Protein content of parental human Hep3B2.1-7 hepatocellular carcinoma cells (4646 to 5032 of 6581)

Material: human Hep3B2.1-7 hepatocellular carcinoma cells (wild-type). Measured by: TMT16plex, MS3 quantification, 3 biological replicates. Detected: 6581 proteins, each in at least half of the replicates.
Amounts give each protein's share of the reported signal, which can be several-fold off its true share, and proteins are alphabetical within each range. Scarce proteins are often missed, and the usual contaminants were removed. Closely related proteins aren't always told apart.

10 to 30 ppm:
AAMDC (Mth938 domain-containing protein); AAR2 (Protein AAR2 homolog); ABHD17B (Alpha/beta hydrolase domain-containing protein 17B); ACTR5 (Actin-related protein 5); ADGRG6 (Adhesion G-protein coupled receptor G6); AGTRAP (Type-1 angiotensin II receptor-associated protein); AIF1L (Allograft inflammatory factor 1-like); ALKBH7 (Alpha-ketoglutarate-dependent dioxygenase alkB homolog 7, mitochondrial); AMOTL1 (Angiomotin-like protein 1); ANKRD44 (Serine/threonine-protein phosphatase 6 regulatory ankyrin repeat subunit B); AP3M2 (AP-3 complex subunit mu-2); AP5Z1 (AP-5 complex subunit zeta-1); APAF1 (Apoptotic protease-activating factor 1); APBB2 (Amyloid beta precursor protein binding family B member 2); APOO (MICOS complex subunit MIC26); ARHGAP4 (Rho GTPase-activating protein 4).
ARHGEF12 (Rho guanine nucleotide exchange factor 12); ARHGEF26 (Rho guanine nucleotide exchange factor 26); ARSA (Arylsulfatase A); ASB9 (Ankyrin repeat and SOCS box protein 9); ASDURF (ASNSD1 upstream open reading frame protein); ATF2 (Cyclic AMP-dependent transcription factor ATF-2); ATP13A3 (Polyamine-transporting ATPase 13A3); ATP7A (Copper-transporting ATPase 1); ATPAF2 (ATP synthase mitochondrial F1 complex assembly factor 2); ATXN7L3B (Ataxin-7-like protein 3B); BBX (HMG box transcription factor BBX); BCAP29 (B-cell receptor-associated protein 29); BCAR3 (Breast cancer anti-estrogen resistance protein 3); BCKDHB (2-oxoisovalerate dehydrogenase subunit beta, mitochondrial); BCKDK (Branched-chain alpha-ketoacid dehydrogenase kinase); BCL7A (B-cell CLL/lymphoma 7 protein family member A).
BECN1 (Beclin-1); BEND3 (BEN domain-containing protein 3); BORCS5 (BLOC-1-related complex subunit 5); BORCS8 (BLOC-1-related complex subunit 8); BTN2A1 (Butyrophilin subfamily 2 member A1); BUB1 (Mitotic checkpoint serine/threonine-protein kinase BUB1); BUD23 (18S rRNA (guanine-N(7))-methyltransferase); C1D (Nuclear nucleic acid-binding protein C1D); C1orf50 (Uncharacterized protein C1orf50); C5orf22 (UPF0489 protein C5orf22); CARNMT1 (Carnosine N-methyltransferase); CASC3 (Protein CASC3); CASP2 (Caspase-2); CBLL1 (E3 ubiquitin-protein ligase Hakai); CCDC117 (Coiled-coil domain-containing protein 117); CDC26 (Anaphase-promoting complex subunit CDC26).
CDH12 (Cadherin-12); CDH6 (Cadherin-6); CDIPT (CDP-diacylglycerol--inositol 3-phosphatidyltransferase); CDK5RAP1 (Mitochondrial tRNA methylthiotransferase CDK5RAP1); CDR2 (Cerebellar degeneration-related protein 2); CDYL (Chromodomain Y-like protein); CELSR1 (Cadherin EGF LAG seven-pass G-type receptor 1); CENPK (Centromere protein K); CENPU (Centromere protein U); CEP170B (Centrosomal protein of 170 kDa protein B); CEP290 (Centrosomal protein of 290 kDa); CEPT1 (Choline/ethanolaminephosphotransferase 1); CERS2 (Ceramide synthase 2); CERS4 (Ceramide synthase 4); CFAP20 (Cilia- and flagella-associated protein 20); CLDN1 (Claudin-1).
CLMP (CXADR-like membrane protein); CNOT4 (CCR4-NOT transcription complex subunit 4); COA1 (Cytochrome c oxidase assembly factor 1 homolog); COG2 (Conserved oligomeric Golgi complex subunit 2); COG3 (Conserved oligomeric Golgi complex subunit 3); COMMD4 (COMM domain-containing protein 4); COMMD8 (COMM domain-containing protein 8); COPRS (Coordinator of PRMT5 and differentiation stimulator); COQ8B (Atypical kinase COQ8B, mitochondrial); COX7A2L (Cytochrome c oxidase subunit 7A2-like, mitochondrial); CSNK1G3 (Casein kinase I isoform gamma-3); CST3 (Cystatin-C); CTNNAL1 (Alpha-catulin); CTSH (Pro-cathepsin H); CUSTOS (Protein CUSTOS); CYB5R4 (Cytochrome b5 reductase 4).
CYBC1 (Cytochrome b-245 chaperone 1); DDHD1 (Phospholipase DDHD1); DDX19A (ATP-dependent RNA helicase DDX19A); DGKA (Diacylglycerol kinase alpha); DHRS1 (Dehydrogenase/reductase SDR family member 1); DHTKD1 (2-oxoadipate dehydrogenase complex component E1); DIAPH2 (Protein diaphanous homolog 2); DLG3 (Disks large homolog 3); DOCK5 (Dedicator of cytokinesis protein 5); DVL3 (Segment polarity protein dishevelled homolog DVL-3); DYM (Dymeclin); EEF2K (Eukaryotic elongation factor 2 kinase); EMC4 (ER membrane protein complex subunit 4); EMC9 (ER membrane protein complex subunit 9); EP400 (E1A-binding protein p400); EPG5 (Ectopic P granules protein 5 homolog).
EPM2AIP1 (EPM2A-interacting protein 1); ERICH5 (Glutamate-rich protein 5); FAM169A (Soluble lamin-associated protein of 75 kDa); FAM210A (Protein FAM210A); FBXO7 (F-box only protein 7); FBXW11 (F-box/WD repeat-containing protein 11); FCF1 (rRNA-processing protein FCF1 homolog); FLCN (Folliculin); FLYWCH2 (FLYWCH family member 2); FMNL3 (Formin-like protein 3); FNBP4 (Formin-binding protein 4); FOXP1 (Forkhead box protein P1); FOXP4 (Forkhead box protein P4); FPGS (Folylpolyglutamate synthase, mitochondrial); FRK (Tyrosine-protein kinase FRK); FSAF1 (40S small subunit processome assembly factor 1).
FSTL1 (Follistatin-related protein 1); FUCA1 (Tissue alpha-L-fucosidase); FZD2 (Frizzled-2); GABARAP (Gamma-aminobutyric acid receptor-associated protein); GALT (Galactose-1-phosphate uridylyltransferase); GAS2 (Growth arrest-specific protein 2); GCA (Grancalcin); GEMIN2 (Gem-associated protein 2); GGT1 (Glutathione hydrolase 1 proenzyme); GINS2 (DNA replication complex GINS protein PSF2); GLIPR1 (Glioma pathogenesis-related protein 1); GM2A (Ganglioside GM2 activator); GMEB2 (Glucocorticoid modulatory element-binding protein 2); GORAB (RAB6-interacting golgin); GPAT3 (Glycerol-3-phosphate acyltransferase 3); GPAT4 (Glycerol-3-phosphate acyltransferase 4).
GPRC5A (Retinoic acid-induced protein 3); GRB7 (Growth factor receptor-bound protein 7); GRK2 (Beta-adrenergic receptor kinase 1); GSPT2 (Eukaryotic peptide chain release factor GTP-binding subunit ERF3B); GSTT2B (Glutathione S-transferase theta-2B); GSTZ1 (Maleylacetoacetate isomerase); GUK1 (Guanylate kinase); H1-1 (Histone H1.1); HACD2 (Very-long-chain (3R)-3-hydroxyacyl-CoA dehydratase 2); HAUS4 (HAUS augmin-like complex subunit 4); HDDC2 (5'-deoxynucleotidase HDDC2); HDDC3 (Guanosine-3',5'-bis(diphosphate) 3'-pyrophosphohydrolase MESH1); HECTD4 (Probable E3 ubiquitin-protein ligase HECTD4); HELZ2 (3'-5' exoribonuclease HELZ2); HLA-B (HLA class I histocompatibility antigen, B alpha chain); HLCS (Biotin--protein ligase).
HPCAL1 (Hippocalcin-like protein 1); HPS3 (BLOC-2 complex member HPS3); HS2ST1 (Heparan sulfate 2-O-sulfotransferase 1); HSD11B2 (11-beta-hydroxysteroid dehydrogenase type 2); HSDL1 (Inactive hydroxysteroid dehydrogenase-like protein 1); INO80 (Chromatin-remodeling ATPase INO80); INPP4B (Inositol polyphosphate 4-phosphatase type II); INTS9 (Integrator complex subunit 9); IP6K1 (Inositol hexakisphosphate kinase 1); ITGB4 (Integrin beta-4); ITPRIP (Inositol 1,4,5-trisphosphate receptor-interacting protein); JPT1 (Jupiter microtubule associated homolog 1); KCMF1 (E3 ubiquitin-protein ligase KCMF1); KCTD10 (BTB/POZ domain-containing adapter for CUL3-mediated RhoA degradation protein 3); KDM6A (Lysine-specific demethylase 6A); KIAA0319L (Dyslexia-associated protein KIAA0319-like protein).
KIAA1143 (Uncharacterized protein KIAA1143); KIAA1191 (Putative monooxygenase p33MONOX); KIF18A (Kinesin-like protein KIF18A); KIF18B (Kinesin-like protein KIF18B); KIFAP3 (Kinesin-associated protein 3); KLC3 (Kinesin light chain 3); KLHL4 (Kelch-like protein 4); KYAT1 (Kynurenine--oxoglutarate transaminase 1); KYNU (Kynureninase); LGALSL (Galectin-related protein); LPIN1 (Phosphatidate phosphatase LPIN1); LRCH4 (Leucine-rich repeat and calponin homology domain-containing protein 4); LRRC8A (Volume-regulated anion channel subunit LRRC8A); LSM3 (U6 snRNA-associated Sm-like protein LSm3); LTBR (Tumor necrosis factor receptor superfamily member 3); MALSU1 (Mitochondrial assembly of ribosomal large subunit protein 1).
MALT1 (Mucosa-associated lymphoid tissue lymphoma translocation protein 1); MAN2A2 (Alpha-mannosidase 2x); MAP2K4 (Dual specificity mitogen-activated protein kinase kinase 4); MAP3K20 (Mitogen-activated protein kinase kinase kinase 20); MAP4K3 (Mitogen-activated protein kinase kinase kinase kinase 3); MAPKAPK3 (MAP kinase-activated protein kinase 3); MARK3 (MAP/microtubule affinity-regulating kinase 3); MEA1 (Male-enhanced antigen 1); MED22 (Mediator of RNA polymerase II transcription subunit 22); MED25 (Mediator of RNA polymerase II transcription subunit 25); MED29 (Mediator of RNA polymerase II transcription subunit 29); MED8 (Mediator of RNA polymerase II transcription subunit 8); MEIS1 (Homeobox protein Meis1); MFN1 (Mitofusin-1); MGAT4B (Alpha-1,3-mannosyl-glycoprotein 4-beta-N-acetylglucosaminyltransferase B); MICOS13 (MICOS complex subunit MIC13).
MIF4GD (MIF4G domain-containing protein); MIS12 (Protein MIS12 homolog); MISP (Mitotic interactor and substrate of PLK1); MLF2 (Myeloid leukemia factor 2); MOCS3 (Adenylyltransferase and sulfurtransferase MOCS3); MRM2 (rRNA methyltransferase 2, mitochondrial); MRPS12 (Small ribosomal subunit protein uS12m); MRPS14 (Small ribosomal subunit protein uS14m); MRRF (Ribosome-recycling factor, mitochondrial); MT-ND4 (NADH-ubiquinone oxidoreductase chain 4); MT-ND5 (NADH-ubiquinone oxidoreductase chain 5); MTMR9 (Myotubularin-related protein 9); MTSS2 (Protein MTSS 2); MUL1 (Mitochondrial ubiquitin ligase activator of NFKB 1); MVB12A (Multivesicular body subunit 12A); MXRA7 (Matrix-remodeling-associated protein 7).
MYADM (Myeloid-associated differentiation marker); MYD88 (Myeloid differentiation primary response protein MyD88); MYL9 (Myosin regulatory light polypeptide 9); NAT8L (N-acetylaspartate synthetase); NCAPH2 (Condensin-2 complex subunit H2); NCOA2 (Nuclear receptor coactivator 2); NDST1 (Bifunctional heparan sulfate N-deacetylase/N-sulfotransferase 1); NDUFA3 (NADH dehydrogenase [ubiquinone] 1 alpha subcomplex subunit 3); NFATC2 (Nuclear factor of activated T-cells, cytoplasmic 2); NFATC2IP (NFATC2-interacting protein); NFIC (Nuclear factor 1 C-type); NFYB (Nuclear transcription factor Y subunit beta); NHLRC3 (NHL repeat-containing protein 3); NKTR (NK-tumor recognition protein); NMNAT1 (Nicotinamide/nicotinic acid mononucleotide adenylyltransferase 1); NPEPL1 (Probable aminopeptidase NPEPL1).
NRDE2 (Nuclear exosome regulator NRDE2); NSD3 (Histone-lysine N-methyltransferase NSD3); NSUN4 (5-cytosine rRNA methyltransferase NSUN4); NUDT16L1 (Tudor-interacting repair regulator protein); OFD1 (Centriole and centriolar satellite protein OFD1); OSBPL2 (Oxysterol-binding protein-related protein 2); OTUD5 (OTU domain-containing protein 5); OXSM (3-oxoacyl-[acyl-carrier-protein] synthase, mitochondrial); PAFAH2 (Platelet-activating factor acetylhydrolase 2, cytoplasmic); PANK2 (Pantothenate kinase 2, mitochondrial); PATZ1 (POZ-, AT hook-, and zinc finger-containing protein 1); PEX3 (Peroxisomal biogenesis factor 3); PEX6 (Peroxisomal ATPase PEX6); PGK2 (Phosphoglycerate kinase 2); PGPEP1 (Pyroglutamyl-peptidase 1); PI4K2B (Phosphatidylinositol 4-kinase type 2-beta).
PI4KB (Phosphatidylinositol 4-kinase beta); PIK3R2 (Phosphatidylinositol 3-kinase regulatory subunit beta); PIP4K2A (Phosphatidylinositol 5-phosphate 4-kinase type-2 alpha); PIP4K2B (Phosphatidylinositol 5-phosphate 4-kinase type-2 beta); PLGRKT (Plasminogen receptor (KT)); PLXNA1 (Plexin-A1); PNMA3 (Paraneoplastic antigen Ma3); POLG2 (DNA polymerase subunit gamma-2); POLR1D (DNA-directed RNA polymerases I and III subunit RPAC2); POLR3E (DNA-directed RNA polymerase III subunit RPC5); POMGNT1 (Protein O-linked-mannose beta-1,2-N-acetylglucosaminyltransferase 1); PPFIBP2 (Liprin-beta-2); PPP1CC (Serine/threonine-protein phosphatase PP1-gamma catalytic subunit); PPP1R12C (Protein phosphatase 1 regulatory subunit 12C); PPP3R1 (Calcineurin subunit B type 1); PPP4R3B (Serine/threonine-protein phosphatase 4 regulatory subunit 3B).
PREPL (Prolyl endopeptidase-like); PRKAA2 (5'-AMP-activated protein kinase catalytic subunit alpha-2); PRKCD (Protein kinase C delta type); PSG9 (Pregnancy-specific beta-1-glycoprotein 9); PSMB10 (Proteasome subunit beta type-10); PSMG3 (Proteasome assembly chaperone 3); PTMS (Parathymosin); PUS7L (Pseudouridylate synthase PUS7L); PXDN (Peroxidasin homolog); RAB22A (Ras-related protein Rab-22A); RAB29 (Ras-related protein Rab-7L1); RAB2B (Ras-related protein Rab-2B); RAB3D (Ras-related protein Rab-3D); RAB5A (Ras-related protein Rab-5A); RAB6D (Ras-related protein Rab-6D); RAD1 (Cell cycle checkpoint protein RAD1).
RAD54L2 (Helicase ARIP4); RAD9A (Cell cycle checkpoint control protein RAD9A); RALGAPA1 (Ral GTPase-activating protein subunit alpha-1); RANBP9 (Ran-binding protein 9); RASA2 (Ras GTPase-activating protein 2); RB1 (Retinoblastoma-associated protein); RBCK1 (RanBP-type and C3HC4-type zinc finger-containing protein 1); RBMXL1 (RNA binding motif protein, X-linked-like-1); REEP3 (Receptor expression-enhancing protein 3); RFX5 (DNA-binding protein RFX5); RGS10 (Regulator of G-protein signaling 10); RHPN2 (Rhophilin-2); RINT1 (RAD50-interacting protein 1); RNASEH1 (Ribonuclease H1); RNF10 (E3 ubiquitin-protein ligase RNF10); RNF181 (E3 ubiquitin-protein ligase RNF181).
RNF25 (E3 ubiquitin-protein ligase RNF25); RPF1 (Ribosome production factor 1); RPS6KB1 (Ribosomal protein S6 kinase beta-1); RPUSD4 (Pseudouridylate synthase RPUSD4, mitochondrial); RRAD (GTP-binding protein RAD); RSRC2 (Arginine/serine-rich coiled-coil protein 2); RUFY2 (RUN and FYVE domain-containing protein 2); SAMD1 (Sterile alpha motif domain-containing protein 1); SCAI (Protein SCAI); SDC1 (Syndecan-1); SEC11C (Signal peptidase complex catalytic subunit SEC11C); SEMA3C (Semaphorin-3C); SERPINA5 (Plasma serine protease inhibitor); SERPINB8 (Serpin B8); SGSH (N-sulphoglucosamine sulphohydrolase); SH3PXD2B (SH3 and PX domain-containing protein 2B).
SLC12A9 (Solute carrier family 12 member 9); SLC16A7 (Monocarboxylate transporter 2); SLC25A25 (Mitochondrial adenyl nucleotide antiporter SLC25A25); SLC30A7 (Zinc transporter 7); SLC37A4 (Glucose-6-phosphate exchanger SLC37A4); SLC9A6 (Sodium/hydrogen exchanger 6); SLU7 (Pre-mRNA-splicing factor SLU7); SMG6 (Telomerase-binding protein EST1A); SMYD2 (N-lysine methyltransferase SMYD2); SMYD3 (Histone-lysine N-methyltransferase SMYD3); SNX30 (Sorting nexin-30); SP1 (Transcription factor Sp1); SP100 (Nuclear autoantigen Sp-100); SPDL1 (Protein Spindly); SRD5A3 (Polyprenal reductase); SRP19 (Signal recognition particle 19 kDa protein).
SRXN1 (Sulfiredoxin-1); STARD10 (START domain-containing protein 10); STAT2 (Signal transducer and activator of transcription 2); STK38L (Serine/threonine-protein kinase 38-like); SULT1C2 (Sulfotransferase 1C2); TAF12 (Transcription initiation factor TFIID subunit 12); TAF2 (Transcription initiation factor TFIID subunit 2); TAF3 (Transcription initiation factor TFIID subunit 3); TAF5L (TAF5-like RNA polymerase II p300/CBP-associated factor-associated factor 65 kDa subunit 5L); TAF8 (Transcription initiation factor TFIID subunit 8); TANK (TRAF family member-associated NF-kappa-B activator); TAX1BP3 (Tax1-binding protein 3); TCEA3 (Transcription elongation factor A protein 3); TCEAL3 (Transcription elongation factor A protein-like 3); TDRD7 (Tudor domain-containing protein 7); TDRKH (Tudor and KH domain-containing protein).
TFCP2 (Alpha-globin transcription factor CP2); TIMM10B (Mitochondrial import inner membrane translocase subunit Tim10 B); TMBIM1 (Protein lifeguard 3); TMEM209 (Transmembrane protein 209); TMEM245 (Transmembrane protein 245); TMEM63B (Mechanosensitive cation channel TMEM63B); TNFAIP8L1 (Tumor necrosis factor alpha-induced protein 8-like protein 1); TNRC6B (Trinucleotide repeat-containing gene 6B protein); TP53RK (EKC/KEOPS complex subunit TP53RK); TPRKB (EKC/KEOPS complex subunit TPRKB); TPST2 (Protein-tyrosine sulfotransferase 2); TRAF6 (TNF receptor-associated factor 6); TRAPPC12 (Trafficking protein particle complex subunit 12); TRHDE (Thyrotropin-releasing hormone-degrading ectoenzyme); TRIM4 (E3 ubiquitin-protein ligase TRIM4); TRMT2B (tRNA (uracil-5-)-methyltransferase homolog B).
TSC22D2 (TSC22 domain family protein 2); TSC22D4 (TSC22 domain family protein 4); TUBA1C (Tubulin alpha-1C chain); TUBB2B (Tubulin beta-2B chain); TYMS (Thymidylate synthase); UBE2H (Ubiquitin-conjugating enzyme E2 H); UBL5 (Ubiquitin-like protein 5); UBR7 (Putative E3 ubiquitin-protein ligase UBR7); UEVLD (Ubiquitin-conjugating enzyme E2 variant 3); UIMC1 (BRCA1-A complex subunit RAP80); UQCC1 (Ubiquinol-cytochrome c reductase complex assembly factor 1); USF1 (Upstream stimulatory factor 1); USP16 (Ubiquitin carboxyl-terminal hydrolase 16); USP25 (Ubiquitin carboxyl-terminal hydrolase 25); VCAN (Versican core protein); VEZF1 (Vascular endothelial zinc finger 1).
VKORC1L1 (Vitamin K epoxide reductase complex subunit 1-like protein 1); VMA12 (Vacuolar ATPase assembly protein VMA12); VMA21 (Vacuolar ATPase assembly integral membrane protein VMA21); VMA22 (Vacuolar ATPase assembly protein VMA22); VTI1A (Vesicle transport through interaction with t-SNAREs homolog 1A); WAC (WW domain-containing adapter protein with coiled-coil); WDR45B (WD repeat domain phosphoinositide-interacting protein 3); WDR77 (Methylosome protein WDR77); WWP2 (NEDD4-like E3 ubiquitin-protein ligase WWP2); XIAP (E3 ubiquitin-protein ligase XIAP); XYLB (Xylulose kinase); YEATS2 (YEATS domain-containing protein 2); YIF1A (Protein YIF1A); ZC2HC1A (Zinc finger C2HC domain-containing protein 1A); ZNF219 (Zinc finger protein 219); ZNF292 (Zinc finger protein 292).
ZNF460 (Zinc finger protein 460); ZNF629 (Zinc finger protein 629); ZNF668 (Zinc finger protein 668).